**Uncharacterized protein (GLYMA_03G110200), Glycine max**

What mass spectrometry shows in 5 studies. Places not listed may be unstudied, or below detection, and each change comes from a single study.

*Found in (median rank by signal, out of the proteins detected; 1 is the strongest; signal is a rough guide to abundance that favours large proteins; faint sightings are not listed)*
root; rank 1400 of 5500 (1 study)
tofu; rank 720 of 1300 (1 study)
alternative protein food; rank 1400 of 4300 (1 study)
leaf; rank 2400 of 7200 (1 study)
radicle; rank 2100 of 3100 (1 study)